# CDC16 Cell division cycle protein 16 homolog in Homo sapiens [Q13042] (entries 1 to 254 of 508)

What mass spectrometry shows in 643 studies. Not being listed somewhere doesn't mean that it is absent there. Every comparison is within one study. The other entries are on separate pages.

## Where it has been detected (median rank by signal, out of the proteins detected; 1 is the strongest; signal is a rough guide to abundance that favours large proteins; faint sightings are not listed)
* SCC13 cells — no. 590 of 4400 (1 study)
* K029A cells — no. 920 of 6600 (1 study)
* THP-1 macrophages (Homo sapiens with Vaccinia virus) — no. 1300 of 7200 (1 study)
* giant cell tumor of bone cells — no. 1400 of 7000 (1 study)
* Flp-In T-REx 293 cells — no. 1500 of 8300 (1 study)
* bone marrow mesenchymal stem cells — no. 1400 of 7100 (1 study)
* MelJuSo cells — no. 1400 of 6700 (1 study)
* DAOY cells — no. 1500 of 7000 (1 study)
* osteosarcoma cells — no. 1500 of 7100 (1 study)
* MDA-MB-231-LM2 cells — no. 1400 of 5600 (1 study)
* TIG-3 cells — no. 1600 of 6700 (1 study)
* iPSC-derived neuronal cells — no. 1700 of 7600 (1 study)
* BT-474 cells — no. 1500 of 6100 (3 studies, 1400 to 2500)
* 1321N1 cells — no. 2100 of 11000 (1 study)
* Flp-In 293 cells — no. 1800 of 7700 (1 study)
* osteoblasts — no. 1800 of 7100 (1 study)
* 1BR3-hTERT cells — no. 1800 of 7400 (1 study)
* LM2 cells — no. 1900 of 7400 (1 study)
* MEL202 R625G-DEG cells — no. 2000 of 7900 (1 study)
* OCI-Ly1 cells — no. 2000 of 7900 (1 study)
* SNU-C5 cells (Homo sapiens with Escherichia coli) — no. 2200 of 9100 (1 study)
* HFFF-TERT fibroblasts — no. 1900 of 6900 (2 studies, 1700 to 2200)
* fibroblasts (Homo sapiens with Murine respirovirus) — no. 2000 of 7300 (1 study)
* cultured breast cell line — no. 2000 of 6900 (1 study)
* iPSC-derived midbrain progenitor cells — no. 1900 of 6700 (1 study)
* SNU-C5 cells — no. 2100 of 8000 (1 study)
* HFFF-TERT fibroblasts (Homo sapiens with Vaccinia virus) — no. 2000 of 6900 (2 studies, 1800 to 2200)
* A673 cells — no. 1900 of 6300 (1 study)
* CD4+ T cells — no. 2200 of 7700 (2 studies, 1900 to 2500)
* LS1034 cells — no. 2300 of 7900 (1 study)
* fibroblasts — no. 2200 of 7300 (3 studies, 2000 to 3000)
* SK-MEL-28 cells — no. 2700 of 11000 (1 study)
* Hep3B2.1-7 cells — no. 2100 of 6600 (1 study)
* NCI-H1568 cells — no. 2200 of 7200 (1 study)
* cervical squamous cell carcinoma cells — no. 2100 of 6300 (1 study)
* HEK293 Flp-In cells — no. 2400 of 8400 (1 study)
* IMR-90 cells — no. 2300 of 7500 (1 study)
* glioma stem cells — no. 2300 of 7000 (3 studies, 2200 to 4000)
* A2780 cells — no. 2300 of 7300 (3 studies, 2300 to 3100)
* telencephalic organoids — no. 2100 of 5900 (1 study)
* embryonic stem cells — no. 2300 of 7200 (5 studies, 1700 to 3300)
* HT-1080 cells — no. 2500 of 8200 (3 studies, 2100 to 3100)
* MRC-5 cells (Homo sapiens with Simian adenovirus Y25 with Severe acute respiratory syndrome coronavirus 2) — no. 2100 of 5900 (1 study)
* A549-hACE2 cells (Homo sapiens with Severe acute respiratory syndrome coronavirus 2) — no. 2300 of 6700 (1 study)
* low-grade serous ovarian cancer cells — no. 1600 of 3400 (1 study)
* fibroblasts (Homo sapiens with human cytomegalovirus) — no. 2300 of 6600 (1 study)
* SNU-423 cells — no. 2300 of 6600 (1 study)
* CD8+ T cells — no. 1500 of 2900 (1 study)
* A549-ACE2 cells — no. 2200 of 6300 (1 study)
* RC-K8 cells — no. 2500 of 7800 (1 study)
* colorectal cancer organoids — no. 2200 of 6300 (2 studies, 1600 to 2800)
* hESC-derived organoids — no. 2400 of 7200 (1 study)
* neural progenitor cells — no. 2400 of 7300 (3 studies, 1800 to 3400)
* SaOS-2 cells — no. 2400 of 7000 (1 study)
* hTERT RPE-1 cells — no. 2400 of 7100 (3 studies, 1900 to 3600)
* Ramos cells — no. 2300 of 6600 (3 studies, 2000 to 4400)
* TEX cells — no. 2400 of 6800 (1 study)
* mammary epithelial and breast cancer cell lines — no. 1900 of 4300 (1 study)
* A549-ACE2 cells (Homo sapiens with Severe acute respiratory syndrome coronavirus 2) — no. 2300 of 6300 (1 study)
* A549-hACE2 cells — no. 2400 of 6700 (1 study)
* A549 cells (Homo sapiens with Simian adenovirus Y25 with Severe acute respiratory syndrome coronavirus 2) — no. 2300 of 6400 (1 study)
* HMy2.C1R cells — no. 2600 of 7700 (1 study)
* GAMG cells — no. 2400 of 7000 (2 studies, 1700 to 3100)
* HEK293 cells — no. 2400 of 7000 (34 studies, middle half 2100 to 2900)
* SW620 cells — no. 2400 of 6800 (3 studies, 2200 to 3000)
* K562 cells — no. 2300 of 6200 (19 studies, middle half 1700 to 2700)
* tumor pericytes — no. 2200 of 5600 (1 study)
* CD8+ CAR-T cells — no. 2400 of 6400 (1 study)
* neural stem cells — no. 2800 of 8400 (2 studies, 2300 to 3200)
* fibroblasts (Homo sapiens with Human betaherpesvirus 5) — no. 2500 of 6900 (1 study)
* T24 cells — no. 2600 of 7700 (2 studies, 1800 to 3500)
* MOLT-4 cells — no. 2300 of 5600 (2 studies)
* U2OS cells — no. 2400 of 6400 (13 studies, middle half 1900 to 2700)
* THP-1 macrophages — no. 2300 of 5500 (5 studies, 1400 to 2900)
* JJN-3 cells — no. 2800 of 8400 (1 study)
* AsPC-1 cells — no. 2500 of 6700 (1 study)
* GSC456 glioblastoma stem cells — no. 2600 of 7000 (1 study)
* A549 cells (Homo sapiens with Influenza A virus) — no. 2900 of 8600 (3 studies, 2600 to 3000)
* iPSC-derived dopaminergic neurons — no. 2900 of 8800 (1 study)
* SW480 cells — no. 2600 of 6900 (7 studies, 1900 to 3500)
* HCT-15 cells — no. 2300 of 5400 (1 study)
* HAP1 cells — no. 2600 of 7100 (10 studies, middle half 2200 to 3000)
* induced pluripotent stem cells — no. 2700 of 7800 (13 studies, middle half 2600 to 2900)
* Ewing sarcoma xenograft tumors (Homo sapiens with Mus musculus) — no. 2300 of 5600 (1 study)
* kidney tubular epithelial cells — no. 3000 of 9200 (1 study)
* 293T cells — no. 2700 of 7600 (1 study)
* LUHMES cells — no. 2200 of 4700 (2 studies, 1600 to 2700)
* BE(2)-C cells — no. 2300 of 5400 (2 studies, 1900 to 2800)
* HPNE cells — no. 2200 of 4900 (1 study)
* bladder cancer cell lines — no. 2200 of 4900 (1 study)
* ARPE-19 cells — no. 2600 of 6600 (2 studies, 2200 to 2900)
* HFFF2 cells — no. 2600 of 6700 (1 study)
* UM-UC-3 cells — no. 2000 of 4100 (2 studies, 1900 to 2100)
* HFFF2 cells (Homo sapiens with Human betaherpesvirus 5) — no. 2600 of 6800 (1 study)
* SK-MEL-2 cells — no. 2600 of 6600 (1 study)
* double-positive cells — no. 2400 of 5800 (1 study)
* placenta barrier model — no. 2700 of 7000 (1 study)
* SW1990 cells — no. 2700 of 7000 (1 study)
* JeKo-1 cells — no. 2400 of 5500 (1 study)
* HCCLM3 cells — no. 2500 of 5800 (1 study)
* 293T cells (Homo sapiens with Severe acute respiratory syndrome coronavirus 2) — no. 2800 of 7600 (1 study)
* cultured cancer cells — no. 2900 of 8300 (1 study)
* MNT-1 cells — no. 2500 of 5800 (2 studies, 1800 to 3100)
* RKO cells — no. 2700 of 7100 (4 studies, 2300 to 3800)
* iPSC-derived neurons — no. 2700 of 6800 (6 studies, 2100 to 3700)
* lymphoma cell lines — no. 3100 of 9100 (1 study)
* SUM159PT cells — no. 2400 of 5600 (5 studies, 1100 to 2600)
* germinal vesicle oocytes — no. 2500 of 6000 (1 study)
* NALM-6 cells — no. 2900 of 8100 (1 study)
* Jurkat cells — no. 2700 of 6700 (12 studies, middle half 2200 to 3200)
* H460 cells — no. 2600 of 6500 (1 study)
* patient-derived tumoroids — no. 2700 of 6600 (1 study)
* NB1 cells — no. 3000 of 8300 (2 studies, 2500 to 3500)
* A549 cells — no. 2700 of 6900 (21 studies, middle half 2600 to 3000)
* MRC-5 cells — no. 2300 of 4700 (2 studies, 2100 to 2400)
* THP-1 cells — no. 2500 of 5900 (13 studies, middle half 2000 to 3000)
* HaCaT cells (Homo sapiens with Human alphaherpesvirus 1) — no. 2500 of 5800 (1 study)
* renal proximal tubular epithelial cells — no. 2900 of 7500 (1 study)
* RPMI-8226 cells — no. 2600 of 6200 (2 studies)
* U-937 cells — no. 2600 of 6100 (4 studies, 1600 to 3000)
* retinal pigment epithelium — no. 2800 of 7100 (1 study)
* JHOC-5 cells — no. 2800 of 6900 (2 studies, 2600 to 2900)
* pancreatic cancer cells — no. 2600 of 6300 (3 studies, 2200 to 4000)
* renal proximal tubular epithelial cells (Homo sapiens with BK polyomavirus) — no. 2900 of 7500 (1 study)
* bone marrow plasma cells — no. 2600 of 5900 (1 study)
* A431 cells — no. 3000 of 7900 (3 studies, 2800 to 3600)
* luminal progenitor cells — no. 2600 of 5800 (1 study)
* iPSC-derived cardiac cells — no. 2800 of 6800 (1 study)
* OKF6/TERT1 cells — no. 2200 of 4100 (1 study)
* neurons — no. 2600 of 5800 (1 study)
* A-498 cells — no. 2900 of 7400 (1 study)
* iPSC-derived neural cells — no. 3100 of 8300 (1 study)
* Kasumi-1 cells — no. 2300 of 4500 (3 studies, 1800 to 3300)
* astrocytes (Homo sapiens with Human immunodeficiency virus 1 with Severe acute respiratory syndrome coronavirus 2) — no. 2500 of 5600 (1 study)
* naive pluripotent stem cells — no. 2200 of 4300 (1 study)
* HEK293T cells — no. 2700 of 6300 (27 studies, middle half 2200 to 3500)
* cholangiocytes — no. 2900 of 7500 (1 study)
* LS180 cells — no. 3600 of 11000 (1 study)
* iPSC-derived astrocytes — no. 2800 of 6900 (2 studies, 2800 to 2900)
* OVCAR-8 cells — no. 2700 of 6300 (2 studies, 2400 to 3100)
* SK-BR-3 cells — no. 2600 of 5700 (2 studies, 1600 to 3500)
* Merkel cell carcinoma xenograft tumor (Homo sapiens with Mus musculus) — no. 3500 of 11000 (1 study)
* HaCaT cells — no. 3100 of 8400 (3 studies, 2500 to 3500)
* HFF-1 cells — no. 2900 of 7200 (2 studies, 2800 to 3000)
* SH-SY5Y cells — no. 3000 of 7500 (11 studies, middle half 2200 to 3300)
* OCI cells — no. 1800 of 2600 (1 study)
* T-REx-293 cells — no. 2900 of 7100 (2 studies, 2800 to 3000)
* astrocytes (Homo sapiens with Severe acute respiratory syndrome coronavirus 2) — no. 2600 of 5600 (1 study)
* U1 cells (Homo sapiens with Human immunodeficiency virus 1) — no. 2800 of 6400 (1 study)
* iPSC-derived microglia — no. 2900 of 6700 (2 studies, 2800 to 3000)
* D283 Med cells — no. 3400 of 9600 (1 study)
* astrocytes — no. 2400 of 4800 (2 studies, 2400 to 2500)
* BT-549 cells — no. 3000 of 7200 (2 studies, 2900 to 3100)
* KBM-7 cells — no. 3100 of 7500 (1 study)
* MDA-MB-468 cells — no. 2900 of 6700 (3 studies, 1700 to 2900)
* LP-1 cells — no. 3200 of 8100 (1 study)
* AGS cells — no. 2600 of 5300 (3 studies, 2400 to 2700)
* iPSC-derived endothelial cells — no. 2900 of 6700 (1 study)
* A1847 cells — no. 2400 of 4400 (1 study)
* NCI-H929 cells — no. 3300 of 8500 (1 study)
* MDA-MB-231 cells — no. 2800 of 6000 (18 studies, middle half 2400 to 3000)
* MCF10A cells — no. 3000 of 7200 (5 studies, 1400 to 3600)
* CD4+ CAR-T cells — no. 2600 of 5100 (1 study)
* blood — no. 2100 of 3400 (1 study)
* OECM-1 cells — no. 2900 of 6700 (1 study)
* Caco-2 cells — no. 3000 of 6800 (3 studies, 1100 to 3100)
* trophectoderm-like cells — no. 3400 of 8600 (1 study)
* MFM223 and MDA-MB-231 cells — no. 3000 of 6900 (1 study)
* HCT116 cells — no. 3000 of 6700 (19 studies, middle half 2800 to 3500)
* midbrain organoids — no. 2900 of 6300 (1 study)
* NCI-H292 cells — no. 2800 of 6000 (1 study)
* mobilized peripheral blood CD34+ cells — no. 3300 of 8300 (1 study)
* KM12L4a cells — no. 2700 of 5600 (1 study)
* HFFF-TERT fibroblasts (Homo sapiens with Human betaherpesvirus 5) — no. 3000 of 7000 (2 studies, 2700 to 3400)
* melanoma — no. 3100 of 7400 (2 studies, 2100 to 4100)
* T-ALL cells — no. 3200 of 7500 (1 study)
* Mono-Mac-6 cells — no. 2800 of 6000 (1 study)
* SW1463 cells — no. 3400 of 8600 (1 study)
* MM6 cells — no. 2800 of 5900 (1 study)
* iPS cells — no. 2300 of 3800 (4 studies, 2000 to 3000)
* stem cell-derived cerebral organoids — no. 2700 of 5600 (1 study)
* trophoblast stem cells — no. 2700 of 5200 (2 studies, 2000 to 3300)
* MKL-1 cells (Homo sapiens with Merkel cell polyomavirus) — no. 2300 of 3900 (1 study)
* MM.1S cells — no. 2900 of 6400 (6 studies, 2000 to 3700)
* NT2-D1 cells — no. 2600 of 4800 (1 study)
* 2-cell embryo — no. 2900 of 6100 (1 study)
* neuroblastoma cells — no. 2300 of 3800 (1 study)
* DLD-1 cells — no. 2800 of 5600 (6 studies, 1300 to 3500)
* urothelial cells — no. 3200 of 7500 (1 study)
* cancer cell lines — no. 3100 of 6900 (2 studies)
* HLE-B3 cells — no. 2600 of 4600 (1 study)
* SD-1 cells — no. 2800 of 5700 (1 study)
* skin fibroblasts — no. 2600 of 4900 (4 studies, 1500 to 5700)
* induced neurons — no. 3300 of 7600 (3 studies, 2800 to 3500)
* colon cancer cells — no. 2900 of 6100 (1 study)
* MCF-7 cells — no. 3100 of 6900 (15 studies, middle half 2800 to 3500)
* BT-20 cells — no. 3400 of 8100 (1 study)
* Mast97 cells — no. 3500 of 8700 (1 study)
* urothelial cells (Homo sapiens with BK polyomavirus) — no. 3300 of 7500 (1 study)
* liver sinusoidal endothelial cells — no. 3100 of 6800 (1 study)
* Huh7 cells (Homo sapiens with Severe acute respiratory syndrome coronavirus 2) — no. 3300 of 7600 (1 study)
* glioblastoma cells — no. 3200 of 7200 (3 studies, 2700 to 4400)
* PANC-1 cells — no. 3200 of 7200 (4 studies, 2900 to 3400)
* MOLM-13 cells — no. 2900 of 5800 (3 studies, 2000 to 3600)
* aortic smooth muscle cells — no. 2800 of 5300 (1 study)
* HPAC cells — no. 3000 of 6100 (1 study)
* LM3 cells — no. 2800 of 5300 (1 study)
* MEG-01 cells — no. 3300 of 7300 (2 studies, 3000 to 3600)
* MIA PaCa-2 cells — no. 3000 of 6100 (7 studies, 2300 to 3700)
* THP-1 cells (Homo sapiens with Semliki Forest virus) — no. 2700 of 4900 (1 study)
* dermal microvascular endothelial cells — no. 3100 of 6700 (2 studies, 2800 to 3500)
* neuroepithelial stem cells — no. 2200 of 3200 (1 study)
* PSN1 cells — no. 3700 of 8900 (1 study)
* iPSC-derived cardiomyocytes — no. 3100 of 6500 (3 studies, 1700 to 3400)
* iPSC-derived retinal pigment epithelium — no. 3400 of 7600 (1 study)
* 143B cells — no. 2600 of 4500 (1 study)
* A375 cells — no. 3000 of 6100 (11 studies, middle half 2400 to 3200)
* OVSAHO cells — no. 2700 of 5000 (1 study)
* Huh7 cells — no. 3300 of 7400 (9 studies, middle half 3300 to 4300)
* EA.hy926 cells — no. 3500 of 7900 (2 studies, 3300 to 3600)
* OPM-2 cells — no. 3500 of 8100 (1 study)
* SK-MEL-239 cells — no. 2700 of 4700 (1 study)
* Huh7 cells (Homo sapiens with SARS coronavirus) — no. 3100 of 6500 (1 study)
* Capan-2 cells — no. 2800 of 4900 (1 study)
* HEK293A cells — no. 2600 of 4400 (1 study)
* HL-60 cells — no. 2900 of 5500 (4 studies, 1600 to 3600)
* MCF7 and T47D cells — no. 3400 of 7400 (1 study)
* ML-2 cells — no. 3000 of 5800 (1 study)
* KYSE-270 cells — no. 3600 of 8300 (1 study)
* iPSC-derived astrocytes (Homo sapiens with JC polyomavirus) — no. 3400 of 7600 (1 study)
* BLM cells — no. 3500 of 7700 (1 study)
* UT-7 cells — no. 3000 of 5900 (1 study)
* T cells — no. 2900 of 5100 (3 studies, 2500 to 3100)
* LNCaP cells — no. 3200 of 6400 (4 studies, 2400 to 3800)
* foreskin fibroblasts — no. 3400 of 7200 (1 study)
* WM239A cells — no. 3400 of 7200 (1 study)
* cancer-associated fibroblasts — no. 3300 of 6700 (2 studies, 2900 to 3700)
* HUVEC — no. 3300 of 6500 (5 studies, 2400 to 4000)
* endothelial colony forming cells — no. 3700 of 8300 (1 study)
* brain microvascular endothelial cells — no. 2900 of 5100 (4 studies, 2700 to 3000)
* gastric cancer cell lines — no. 3500 of 7500 (1 study)
* leukemic stem/progenitor cells — no. 3600 of 7800 (1 study)
* AC16 cells — no. 3300 of 6500 (2 studies, 2900 to 3700)
* coronary artery smooth muscle cells — no. 2600 of 4000 (1 study)
* mesenchymal stem cells — no. 3400 of 6900 (2 studies, 2100 to 4600)
* OVCAR-3 cells — no. 3800 of 8700 (2 studies, 3500 to 4100)
* NCI-H660 cells — no. 4000 of 9500 (1 study)
* HEL92.1.7 cells — no. 3100 of 5800 (1 study)
* keratinocytes — no. 2800 of 4600 (2 studies, 2400 to 3100)
* PC-3 cells — no. 3400 of 6900 (7 studies, 2200 to 4100)
* cerebral organoids — no. 3400 of 6800 (5 studies, 2300 to 4300)
* pericytes — no. 3300 of 6500 (1 study)
* T47D cells — no. 3200 of 5900 (3 studies, 1600 to 3900)
* testis — no. 3100 of 5700 (1 study)